**Hsd17b1 (17-beta-hydroxysteroid dehydrogenase type 1), Mus musculus [P51656]**

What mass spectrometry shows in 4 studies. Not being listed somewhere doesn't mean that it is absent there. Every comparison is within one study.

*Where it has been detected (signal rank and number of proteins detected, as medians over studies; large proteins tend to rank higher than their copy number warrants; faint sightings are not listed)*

  granulosa cells — no. 1000 of 3200 (1 study)
  ovary — no. 1600 of 6900 (2 studies, 1400 to 1900)

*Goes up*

  postnatal day 15 vs day 10, in oocytes isolated from mouse ovaries: quantified only in P15 (n=6)